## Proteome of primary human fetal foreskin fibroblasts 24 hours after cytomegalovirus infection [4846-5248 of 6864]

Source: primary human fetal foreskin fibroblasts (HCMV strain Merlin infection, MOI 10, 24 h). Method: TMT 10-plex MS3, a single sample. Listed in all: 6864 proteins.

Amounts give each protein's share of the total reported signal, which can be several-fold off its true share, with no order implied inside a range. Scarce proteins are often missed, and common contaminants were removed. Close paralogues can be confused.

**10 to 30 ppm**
  ABCC5
  ABHD12
  ABHD14B
  ABHD2
  ABHD5
  ABITRAM
  ABT1
  ACOT8
  ACY1
  ADAM19
  ADGRA2
  AFF1
  AGAP3
  AKR1C1
  ALG1
  ALKBH1
  AMOTL1
  AP1S2
  APOBEC3C
  APOO
  ARHGAP44
  ARL2BP
  ARL6
  ARMH3
  ARPP19
  ATE1
  ATF1
  ATF7
  ATP5F1D
  ATP6V1G1
  ATXN1L
  AVEN
  B3GAT3
  B4GALT1
  BAD
  BARD1
  BAZ2B
  BBX
  BCAT1
  BCL10
  BCL9L
  BECN1
  BICD1
  BOLA2
  BORCS8
  BRMS1L
  C2CD2L
  CALCOCO1
  CAMLG
  CAPRIN2
  CASP3
  CASP4
  CCDC117
  CDC25B
  CDK2AP2
  CEP192
  CEP97
  CERS5
  CHCHD4
  CHEK1
  CHKA
  CHMP4A
  CHURC1
  CIAO1
  CLCN3
  CLK1
  CLK3
  CNNM4
  CNOT8
  COMMD6
  COMMD7
  COPS7B
  COQ6
  CRIM1
  CRMP1
  CTHRC1
  CTPS2
  CTSF
  CUTA
  CWF19L2
  CXCL12
  DAXX
  DCHS1
  DDI2
  DERPC
  DGLUCY
  DHX34
  DHX35
  DIPK1A
  DIS3L2
  DNAJC25
  DNAJC6
  DOCK10
  DOCK9
  DPYSL5
  DR1
  DTX3L
  DUT from Human cytomegalovirus
  DVL3
  DYNC2H1
  EBAG9
  EEF1A1
  EIF4E2
  ELAVL4
  ELF1
  EMILIN2
  ENTPD4
  ERBB4
  ERCC8
  ERG28
  EXTL3
  FADD
  FAHD2A
  FAM120C
  FAM20B
  FARS2
  FBXO28
  FBXW11
  FEM1B
  FGD1
  FLT4
  FNBP1L
  FOSB
  FOSL1
  FOSL2
  FPGS
  FRA10AC1
  FURIN
  GALE
  GALK2
  GAPVD1
  GATD1
  GCNT1
  GFER
  GGPS1
  GINS3
  GLIPR1
  GMPPA
  GNB1L
  GNG2
  GPBP1
  GPR107
  GPR108
  GPX1
  GSE1
  GSK3B
  GSPT2
  HAUS6
  HEATR5A
  HEG1
  HGFAC
  HMGN4
  HPS3
  HSBP1
  HSPA12A
  HSPA1L
  HSPB8
  HTRA2
  ICE1
  IFI35
  IFITM3
  IFT27
  IFT80
  IGFBP5
  IGSF8
  IL1RAP
  INO80B
  IPO4
  IRGQ
  ISG20L2
  ITM2C
  ITPRIPL2
  KCT2
  KCTD18
  KDM4B
  KDM5C
  KIF14
  KIF18B
  KLHL11
  KTI12
  LAMA2
  LAMTOR2
  LAMTOR5
  LCMT1
  LGMN
  LIMS2
  LIN7A
  LMBRD2
  LOXL1
  LPCAT4
  LPXN
  LRCH4
  LRIG1
  LRP1B
  LRRC7
  LRSAM1
  LTBP3
  LXN
  LYPLA1
  LZTFL1
  MAB21L2
  MAGED1
  MANBA
  MARCHF5
  MARK4
  MAU2
  MDFIC
  MED18
  MEMO1
  METTL17
  MGRN1
  MINDY3
  MMADHC
  MOCS3
  MORF4L2
  MPV17
  MRAS
  MRPL21
  MRPL55
  MSI1
  MSTO1
  MTFR1L
  MTMR2
  MXRA8
  MYG1
  NAGLU
  NCOA6
  NDUFA11
  NDUFA3
  NECTIN3
  NEDD4L
  NEDD8
  NEMP1
  NFATC2IP
  NFIL3
  NOL12
  NOL4
  NOVA2
  NSMCE2
  NUMBL
  NXN
  NXT2
  OGFOD3
  OSTF1
  P2RX4
  PACS1
  PAIP2
  PAK1
  PAK4
  PAN3
  PARP12
  PAXIP1
  PCYOX1L
  PCYT2
  PDLIM2
  PEX3
  PGGT1B
  PHF1
  PHF23
  PI4KB
  PINX1
  PIP5K1A
  PLA2R1
  PLCB4
  PLCD3
  PLEKHA2
  PMS1
  PNKD
  POC1A
  POLR2H
  PPM1B
  PPM1F
  PPP1R9B
  PPP2R5A
  PPP2R5C
  PRELID1
  PREPL
  PRKAB2
  PRKAR1B
  PRKCI
  PSMB8
  PTER
  PTPMT1
  PTPRM
  PXK
  QNG1
  QSOX1
  RAB22A
  RABGAP1
  RAD54L2
  RALBP1
  RALGAPB
  RAMAC
  RASAL2
  RERE
  REV1
  RIC8A
  RNF41
  RPRD1A
  RPS6KA4
  RPS6KA5
  RTN2
  RUFY3
  RUSC2
  SAMD1
  SASH1
  SCAMP2
  SCO2
  SCRN1
  SCYL3
  SELENOM
  SEPTIN5
  SGPP1
  SH3BP1
  SLC25A29
  SLC25A32
  SLC26A11
  SLC2A13
  SLC39A14
  SLC5A3
  SLC7A2
  SMAD1
  SMARCD3
  SMG6
  SNAP29
  SNAPIN
  SNRPE
  SNX15
  SNX29
  SNX30
  SNX5
  SNX8
  SPDL1
  SPINT1
  SPOUT1
  SRA1
  SRGAP2
  ST3GAL1
  STK25
  STX1B
  SURF4
  TAB1
  TADA2B
  TAF5
  TAX1BP3
  TBC1D24
  TCEA2
  TDP2
  THEM4
  THNSL1
  TIMELESS
  TLL2
  TMEM65
  TMEM9B
  TNFAIP1
  TOMM34
  TOP3A
  TOR2A
  TP53I11
  TRAF2
  TRAPPC9
  TRIM11
  TRIM2
  TRIM38
  TRMT13
  TRMT2B
  TRO
  TSPO
  TSPYL5
  TTC28
  TTI1
  TUBGCP3
  TUBGCP4
  TXNIP
  UBE2F
  UBOX5
  UBQLN1
  UBQLN2
  UBXN6
  UFM1
  UL114 from Human cytomegalovirus
  ULBP2
  URI1
  UROD
  USF2
  USP32
  VPS72
  WASF1
  WDR45
  WIPI2
  WWP2
  XYLT1
  YIPF6
  YRDC
  YTHDF1
  ZC2HC1A
  ZC3H6
  ZHX3
  ZNF330
  ZNF579
  ZNF592
  ZNF639
  ZZEF1